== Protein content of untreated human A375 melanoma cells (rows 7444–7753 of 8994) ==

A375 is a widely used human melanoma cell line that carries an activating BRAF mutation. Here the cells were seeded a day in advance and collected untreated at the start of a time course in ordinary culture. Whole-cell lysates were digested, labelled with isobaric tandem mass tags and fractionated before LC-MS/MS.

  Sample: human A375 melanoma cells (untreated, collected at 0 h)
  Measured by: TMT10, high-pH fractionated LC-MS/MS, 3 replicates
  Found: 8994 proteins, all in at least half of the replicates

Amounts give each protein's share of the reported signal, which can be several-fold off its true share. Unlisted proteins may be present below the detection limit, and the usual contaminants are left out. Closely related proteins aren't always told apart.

Gene name	Name	Share (ppm)	Detected in
SLC39A8	Metal cation symporter ZIP8	3.9	2/3
CHDH	Choline dehydrogenase, mitochondrial	3.9	3/3
NPRL2	GATOR1 complex protein NPRL2	3.9	3/3
ITPKC	Inositol-trisphosphate 3-kinase C	3.9	3/3
SPIRE1	Protein spire homolog 1	3.9	3/3
MAD2L1BP	MAD2L1-binding protein	3.9	3/3
USB1	U6 snRNA phosphodiesterase 1	3.9	3/3
SLC15A4	Solute carrier family 15 member 4	3.9	3/3
RNF139	E3 ubiquitin-protein ligase RNF139	3.9	3/3
MLX	Max-like protein X	3.9	3/3
FNIP1	Folliculin-interacting protein 1	3.9	3/3
WDFY2	WD repeat and FYVE domain-containing protein 2	3.9	3/3
UBXN2B	UBX domain-containing protein 2B	3.9	3/3
SESN2	Sestrin-2	3.9	3/3
DHRSX	Polyprenol dehydrogenase	3.9	3/3
TBC1D1	TBC1 domain family member 1	3.9	3/3
AFF1	AF4/FMR2 family member 1	3.9	3/3
BAHD1	Bromo adjacent homology domain-containing 1 protein	3.8	3/3
PAK6	Serine/threonine-protein kinase PAK 6	3.8	3/3
TRIM14	Tripartite motif-containing protein 14	3.8	3/3
CTBS	Di-N-acetylchitobiase	3.8	3/3
TBC1D20	TBC1 domain family member 20	3.8	3/3
PHF20	PHD finger protein 20	3.8	3/3
TTLL4	Tubulin monoglutamylase TTLL4	3.8	3/3
NIPA1	Magnesium transporter NIPA1	3.8	3/3
ZNF428	Zinc finger protein 428	3.8	3/3
DDX12P	Putative ATP-dependent DNA helicase DDX12	3.8	3/3
RASAL1	RasGAP-activating-like protein 1	3.8	3/3
SOX13	Transcription factor SOX-13	3.8	3/3
CIB1	Calcium and integrin-binding protein 1	3.8	3/3
CUL9	Cullin-9	3.8	3/3
SLC30A6	Zinc transporter 6	3.8	3/3
SUCO	SUN domain-containing ossification factor	3.8	3/3
GRAMD4	GRAM domain-containing protein 4	3.8	3/3
FOXRED2	FAD-dependent oxidoreductase domain-containing protein 2	3.8	3/3
SLC41A3	Solute carrier family 41 member 3	3.8	3/3
ZBED4	Zinc finger BED domain-containing protein 4	3.8	3/3
RTL8A/RTL8C	Retrotransposon Gag-like protein 8A	3.8	3/3
ST6GAL1	Beta-galactoside alpha-2,6-sialyltransferase 1	3.8	3/3
SYNGR1	Synaptogyrin-1	3.8	3/3
EXTL3	Exostosin-like 3	3.8	3/3
SELENOM	Selenoprotein M	3.8	3/3
FZD7	Frizzled-7	3.8	3/3
TRHDE	Thyrotropin-releasing hormone-degrading ectoenzyme	3.7	3/3
MAGI3	Membrane-associated guanylate kinase, WW and PDZ domain-containing protein 3	3.7	3/3
RPP21	Ribonuclease P protein subunit p21	3.7	3/3
SETD1B	Histone-lysine N-methyltransferase SETD1B	3.7	3/3
RILPL2	RILP-like protein 2	3.7	3/3
MAPDA	N6-Methyl-AMP deaminase	3.7	3/3
IP6K2	Inositol hexakisphosphate kinase 2	3.7	3/3
PPARG	Peroxisome proliferator-activated receptor gamma	3.7	3/3
CTAG1A	Cancer/testis antigen 1	3.7	3/3
SLC25A16	Solute carrier family 25 member 16	3.7	3/3
PRR3	Proline-rich protein 3	3.7	3/3
CDK19	Cyclin-dependent kinase 19	3.7	3/3
GK/GK3	Glycerol kinase	3.7	3/3
NDFIP1	NEDD4 family-interacting protein 1	3.7	3/3
YIPF6	Protein YIPF6	3.7	3/3
SNX11	Sorting nexin-11	3.7	3/3
ZNF324	Zinc finger protein 324A	3.7	3/3
TTYH3	Protein tweety homolog 3	3.7	3/3
SYTL4	Synaptotagmin-like protein 4	3.7	3/3
SLC7A6	Y+L amino acid transporter 2	3.7	3/3
CLN6	Ceroid-lipofuscinosis neuronal protein 6	3.7	2/3
KIAA0513	Uncharacterized protein KIAA0513	3.7	3/3
P4HTM	Transmembrane prolyl 4-hydroxylase	3.7	3/3
CCDC77	Coiled-coil domain-containing protein 77	3.7	3/3
CDKN1C	Cyclin-dependent kinase inhibitor 1C	3.7	3/3
MSRB2	Methionine-R-sulfoxide reductase B2, mitochondrial	3.7	3/3
WIPF1	WAS/WASL-interacting protein family member 1	3.7	3/3
SGMS1	Phosphatidylcholine:ceramide cholinephosphotransferase 1	3.6	3/3
TRAF3IP1	TRAF3-interacting protein 1	3.6	3/3
CFAP418	Cilia- and flagella-associated protein 418	3.6	3/3
R3HDM2	R3H domain-containing protein 2	3.6	3/3
PKNOX1	Homeobox protein PKNOX1	3.6	3/3
NEXN	Nexilin	3.6	3/3
SKA2	Spindle and kinetochore-associated protein 2	3.6	3/3
LCORL	Ligand-dependent nuclear receptor corepressor-like protein	3.6	3/3
MVB12B	Multivesicular body subunit 12B	3.6	3/3
TNK2	Activated CDC42 kinase 1	3.6	3/3
SFT2D1	Vesicle transport protein SFT2A	3.6	3/3
GMPR	GMP reductase 1	3.6	3/3
TIMM22	Mitochondrial import inner membrane translocase subunit Tim22	3.6	2/3
COL5A2	Collagen alpha-2(V) chain	3.6	3/3
NADK	NAD kinase	3.6	3/3
WWP1	NEDD4-like E3 ubiquitin-protein ligase WWP1	3.6	3/3
SENP7	Sentrin-specific protease 7	3.6	3/3
RNF187	E3 ubiquitin-protein ligase RNF187	3.6	3/3
DIP2C	Disco-interacting protein 2 homolog C	3.6	3/3
AEN	Apoptosis-enhancing nuclease	3.6	3/3
UBE3D	E3 ubiquitin-protein ligase E3D	3.6	3/3
CLDND1	Claudin domain-containing protein 1	3.6	3/3
GNA12	Guanine nucleotide-binding protein subunit alpha-12	3.6	3/3
SH2D5	SH2 domain-containing protein 5	3.6	2/3
GSTM4	Glutathione S-transferase Mu 4	3.6	3/3
PER1	Period circadian protein homolog 1	3.6	3/3
RNF115	E3 ubiquitin-protein ligase RNF115	3.5	3/3
STK11	Serine/threonine-protein kinase STK11	3.5	3/3
EPS8L1	Epidermal growth factor receptor kinase substrate 8-like protein 1	3.5	3/3
TTC39B	Tetratricopeptide repeat protein 39B	3.5	3/3
SLC2A13	Proton myo-inositol cotransporter	3.5	3/3
ABCC5	ATP-binding cassette sub-family C member 5	3.5	3/3
SCAND1	SCAN domain-containing protein 1	3.5	3/3
LAGE3	EKC/KEOPS complex subunit LAGE3	3.5	3/3
DGCR6L/DGCR6	Protein DGCR6L	3.5	3/3
TCEA2	Transcription elongation factor A protein 2	3.5	3/3
RNF166	E3 ubiquitin-protein ligase RNF166	3.5	3/3
FANCM	Fanconi anemia group M protein	3.5	3/3
MSI1	RNA-binding protein Musashi homolog 1	3.5	3/3
SLC9A1	Sodium/hydrogen exchanger 1	3.5	3/3
TARS3	Threonine--tRNA ligase 2, cytoplasmic	3.5	3/3
CNTN1	Contactin-1	3.5	3/3
ADCY9	Adenylate cyclase type 9	3.5	3/3
ATXN1L	Ataxin-1-like	3.5	3/3
SPIRE2	Protein spire homolog 2	3.5	2/3
ZNF639	Zinc finger protein 639	3.5	3/3
CHRAC1	Chromatin accessibility complex protein 1	3.5	3/3
RNF6	E3 ubiquitin-protein ligase RNF6	3.5	3/3
ITPKB	Inositol-trisphosphate 3-kinase B	3.5	3/3
RNF138	E3 ubiquitin-protein ligase RNF138	3.5	3/3
RABIF	Guanine nucleotide exchange factor MSS4	3.5	3/3
TICAM1	TIR domain-containing adapter molecule 1	3.5	3/3
CNTLN	Centlein	3.5	2/3
KBTBD6	Kelch repeat and BTB domain-containing protein 6	3.5	3/3
JUN	Transcription factor Jun	3.5	3/3
EFCAB7	EF-hand calcium-binding domain-containing protein 7	3.5	3/3
CTC1	CST complex subunit CTC1	3.5	3/3
BTN2A1	Butyrophilin subfamily 2 member A1	3.5	2/3
ENC1	Ectoderm-neural cortex protein 1	3.5	3/3
RAB11A	Ras-related protein Rab-11A	3.5	3/3
CACNB3	Voltage-dependent L-type calcium channel subunit beta-3	3.5	3/3
SGK3	Serine/threonine-protein kinase Sgk3	3.4	3/3
RTN4R	Reticulon-4 receptor	3.4	3/3
WWC1	Protein KIBRA	3.4	3/3
TOR4A	Torsin-4A	3.4	3/3
TTC3	E3 ubiquitin-protein ligase TTC3	3.4	3/3
COL6A3	Collagen alpha-3(VI) chain	3.4	3/3
FAM117B	Protein FAM117B	3.4	3/3
PLPP3	Phospholipid phosphatase 3	3.4	3/3
TYRO3	Tyrosine-protein kinase receptor TYRO3	3.4	3/3
ALX1	ALX homeobox protein 1	3.4	3/3
SMUG1	Single-strand selective monofunctional uracil DNA glycosylase	3.4	3/3
ETV5	ETS translocation variant 5	3.4	3/3
PKN3	Serine/threonine-protein kinase N3	3.4	3/3
STAT5A	Signal transducer and activator of transcription 5A	3.4	3/3
EEF1AKMT2	EEF1A lysine methyltransferase 2	3.4	3/3
ACSS3	Acyl-CoA synthetase short-chain family member 3, mitochondrial	3.4	3/3
RBM4B	RNA-binding protein 4B	3.4	3/3
SCNM1	Sodium channel modifier 1	3.4	3/3
PABIR2	PABIR family member 2	3.4	3/3
CYP27A1	Sterol 26-hydroxylase, mitochondrial	3.4	3/3
PECR	Peroxisomal trans-2-enoyl-CoA reductase	3.4	3/3
TXNDC15	Thioredoxin domain-containing protein 15	3.4	3/3
BTBD7	BTB/POZ domain-containing protein 7	3.3	3/3
AASDH	Beta-alanine-activating enzyme	3.3	3/3
SRSF8	Serine/arginine-rich splicing factor 8	3.3	3/3
HEG1	Protein HEG homolog 1	3.3	3/3
TUBB1	Tubulin beta-1 chain	3.3	3/3
CAMK1	Calcium/calmodulin-dependent protein kinase type 1	3.3	3/3
MUTYH	Adenine DNA glycosylase	3.3	3/3
GAREM1	GRB2-associated and regulator of MAPK protein 1	3.3	3/3
CEP57	Centrosomal protein of 57 kDa	3.3	2/3
ABRAXAS1	BRCA1-A complex subunit Abraxas 1	3.3	3/3
ZMIZ2	Zinc finger MIZ domain-containing protein 2	3.3	3/3
TRAF4	TNF receptor-associated factor 4	3.3	3/3
CTSH	Pro-cathepsin H	3.3	3/3
CDPF1	Cysteine-rich DPF motif domain-containing protein 1	3.3	3/3
DEF8	Differentially expressed in FDCP 8 homolog	3.3	3/3
BMPR1A	Bone morphogenetic protein receptor type-1A	3.3	3/3
REEP4	Receptor expression-enhancing protein 4	3.3	3/3
DEPDC1	DEP domain-containing protein 1A	3.3	3/3
FAM135A	Protein FAM135A	3.3	3/3
TMEM62	Transmembrane protein 62	3.3	3/3
GLIPR2	Golgi-associated plant pathogenesis-related protein 1	3.3	3/3
CDKN1A	Cyclin-dependent kinase inhibitor 1	3.3	3/3
TMEM94	Transmembrane protein 94	3.3	3/3
GPR180	Integral membrane protein GPR180	3.3	3/3
PALB2	Partner and localizer of BRCA2	3.3	3/3
ARF3	ADP-ribosylation factor 3	3.3	2/3
CENPP	Centromere protein P	3.3	3/3
GRHL2	Grainyhead-like protein 2 homolog	3.3	3/3
AGA	N(4)-(beta-N-acetylglucosaminyl)-L-asparaginase	3.3	3/3
SMPD1	Sphingomyelin phosphodiesterase	3.3	3/3
PET117	Protein PET117 homolog, mitochondrial	3.3	2/3
STRADA	STE20-related kinase adapter protein alpha	3.2	3/3
AMN1	Protein AMN1 homolog	3.2	3/3
SLC25A36	Solute carrier family 25 member 36	3.2	3/3
KAT14	Cysteine-rich protein 2-binding protein	3.2	3/3
GET1	Guided entry of tail-anchored proteins factor 1	3.2	3/3
IPP	Actin-binding protein IPP	3.2	3/3
BOLA1	BolA-like protein 1	3.2	3/3
PLCB4	1-phosphatidylinositol 4,5-bisphosphate phosphodiesterase beta-4	3.2	3/3
WDR25	WD repeat-containing protein 25	3.2	3/3
PROM1	Prominin-1	3.2	3/3
PXDC1	PX domain-containing protein 1	3.2	2/3
EYA1	Protein phosphatase EYA1	3.2	3/3
WIPI1	WD repeat domain phosphoinositide-interacting protein 1	3.2	3/3
PRR14	Proline-rich protein 14	3.2	3/3
ROR2	Tyrosine-protein kinase transmembrane receptor ROR2	3.2	3/3
MTFR2	Mitochondrial fission regulator 2	3.2	3/3
PDZD2	PDZ domain-containing protein 2	3.2	2/3
ROMO1	Reactive oxygen species modulator 1	3.2	3/3
CNOT6L	CCR4-NOT transcription complex subunit 6-like	3.2	3/3
RAB27A	Ras-related protein Rab-27A	3.2	3/3
DNAH3	Dynein axonemal heavy chain 3	3.2	3/3
FAM193B	Protein FAM193B	3.2	3/3
EZH1	Histone-lysine N-methyltransferase EZH1	3.2	3/3
ASB3	Ankyrin repeat and SOCS box protein 3	3.2	3/3
ASTE1	Single-strand DNA endonuclease ASTE1	3.2	3/3
PEX2	Peroxisome biogenesis factor 2	3.2	3/3
CDIN1	CDAN1-interacting nuclease 1	3.2	3/3
DYNC2I1	Cytoplasmic dynein 2 intermediate chain 1	3.2	3/3
MTFR1L	Mitochondrial fission regulator 1-like	3.2	3/3
SOX2	Transcription factor SOX-2	3.2	3/3
CDC42EP2	Cdc42 effector protein 2	3.2	3/3
UBXN8	UBX domain-containing protein 8	3.2	3/3
RNF135	E3 ubiquitin-protein ligase RNF135	3.2	3/3
ITGB1BP1	Integrin beta-1-binding protein 1	3.2	3/3
SARAF	Store-operated calcium entry-associated regulatory factor	3.1	3/3
DGKD	Diacylglycerol kinase delta	3.1	3/3
C16orf87	UPF0547 protein C16orf87	3.1	3/3
ABHD3	Phospholipase ABHD3	3.1	3/3
DBNDD1	Dysbindin domain-containing protein 1	3.1	3/3
CMTM6	CKLF-like MARVEL transmembrane domain-containing protein 6	3.1	3/3
PHF12	PHD finger protein 12	3.1	3/3
CMPK2	UMP-CMP kinase 2, mitochondrial	3.1	3/3
STN1	CST complex subunit STN1	3.1	3/3
TRAF3	TNF receptor-associated factor 3	3.1	3/3
TPGS1	Tubulin polyglutamylase complex subunit 1	3.1	3/3
ZFYVE26	Zinc finger FYVE domain-containing protein 26	3.1	3/3
PIF1	ATP-dependent DNA helicase PIF1	3.1	2/3
MPLKIP	M-phase-specific PLK1-interacting protein	3.1	3/3
DGAT1	Diacylglycerol O-acyltransferase 1	3.1	3/3
ZNF444	Zinc finger protein 444	3.1	3/3
FAAH	Fatty-acid amide hydrolase 1	3.1	3/3
B4GALNT1	Beta-1,4 N-acetylgalactosaminyltransferase 1	3.1	3/3
DOK1	Docking protein 1	3.1	3/3
CYSTM1	Cysteine-rich and transmembrane domain-containing protein 1	3.1	3/3
VMA22	Vacuolar ATPase assembly protein VMA22	3.1	3/3
SCAPER	S phase cyclin A-associated protein in the endoplasmic reticulum	3.1	3/3
NUDT22	Uridine diphosphate glucose pyrophosphatase NUDT22	3.1	3/3
PSEN2	Presenilin-2	3.1	3/3
GLDC	Glycine dehydrogenase (decarboxylating), mitochondrial	3.1	3/3
COQ2	4-hydroxybenzoate polyprenyltransferase, mitochondrial	3.1	3/3
IER3IP1	Immediate early response 3-interacting protein 1	3.1	3/3
MANEA	Glycoprotein endo-alpha-1,2-mannosidase	3.1	3/3
RCBTB1	RCC1 and BTB domain-containing protein 1	3.1	3/3
BORA	Protein aurora borealis	3.1	3/3
TUBA8	Tubulin alpha-8 chain	3.1	3/3
COBL	Protein cordon-bleu	3.1	3/3
LYST	Lysosomal-trafficking regulator	3.1	3/3
FOXM1	Forkhead box protein M1	3	3/3
MFSD5	Molybdate-anion transporter	3	3/3
LY75/CD302	Lymphocyte antigen 75	3	2/3
HDAC5	Histone deacetylase 5	3	2/3
SLC38A5	Sodium-coupled neutral amino acid transporter 5	3	3/3
MTRF1L	Peptide chain release factor 1-like, mitochondrial	3	3/3
B4GALT5	Beta-1,4-galactosyltransferase 5	3	3/3
SLC35C1	GDP-fucose transporter 1	3	3/3
SMAD1	Mothers against decapentaplegic homolog 1	3	3/3
E2F6	Transcription factor E2F6	3	3/3
NKX2-5	Homeobox protein Nkx-2.5	3	3/3
TTC7B	Tetratricopeptide repeat protein 7B	3	3/3
EXT1	Exostosin-1	3	3/3
SLC16A10	Monocarboxylate transporter 10	3	2/3
DYNC1I1	Cytoplasmic dynein 1 intermediate chain 1	3	3/3
FAM8A1	Protein FAM8A1	3	3/3
FBXW2	F-box/WD repeat-containing protein 2	3	3/3
TMEM185B/TMEM185A	Transmembrane protein 185B	3	2/3
AXIN1	Axin-1	3	3/3
ZFP37	Zinc finger protein 37 homolog	3	2/3
ACBD7	Acyl-CoA-binding domain-containing protein 7	3	3/3
AP4S1	AP-4 complex subunit sigma-1	3	3/3
CLMP	CXADR-like membrane protein	2.9	3/3
DMAC2L	ATP synthase subunit s, mitochondrial	2.9	3/3
NARS		2.9	3/3
ZNF770	Zinc finger protein 770	2.9	3/3
SLC25A29	Mitochondrial basic amino acids transporter	2.9	3/3
F11	Coagulation factor XI	2.9	2/3
SUSD5	Sushi domain-containing protein 5	2.9	3/3
ZNF511	Zinc finger protein 511	2.9	3/3
BTD	Biotinidase	2.9	3/3
KLHDC2	Kelch domain-containing protein 2	2.9	3/3
ANKRD46	Ankyrin repeat domain-containing protein 46	2.9	3/3
FCHSD1	F-BAR and double SH3 domains protein 1	2.9	3/3
GSTO2	Glutathione S-transferase omega-2	2.9	3/3
NPW	Neuropeptide W	2.9	2/3
MEX3C	RNA-binding E3 ubiquitin-protein ligase MEX3C	2.9	3/3
SAMD8	Sphingomyelin synthase-related protein 1	2.9	3/3
KAZN	Kazrin	2.9	3/3
ANKRD13C	Ankyrin repeat domain-containing protein 13C	2.9	3/3
RXYLT1	Ribitol-5-phosphate xylosyltransferase 1	2.9	3/3
H7C0C1	ATP synthase peripheral stalk subunit OSCP, mitochondrial	2.9	3/3
SLC31A1	High affinity copper uptake protein 1	2.9	3/3
CELSR1	Cadherin EGF LAG seven-pass G-type receptor 1	2.9	3/3
TRIM8	E3 ubiquitin-protein ligase TRIM8	2.9	3/3
CBLB	E3 ubiquitin-protein ligase CBL-B	2.9	3/3
TLR3	Toll-like receptor 3	2.9	2/3
MGST1	Microsomal glutathione S-transferase 1	2.9	3/3
SLC35A2	UDP-galactose translocator	2.9	3/3
KPNA5	Importin subunit alpha-6	2.9	3/3
NFATC1	Nuclear factor of activated T-cells, cytoplasmic 1	2.9	3/3
FOXR2	Forkhead box protein R2	2.9	3/3
ZNF689	Zinc finger protein 689	2.9	2/3
CHCHD1	Small ribosomal subunit protein mS37	2.9	3/3
NIPAL3	NIPA-like protein 3	2.9	3/3
DENND5A	DENN domain-containing protein 5A	2.9	3/3
SULT1A4/SULT1A3	Sulfotransferase 1A4	2.9	3/3
LENG9	Leukocyte receptor cluster member 9	2.9	3/3
FAM20C	Extracellular serine/threonine protein kinase FAM20C	2.9	3/3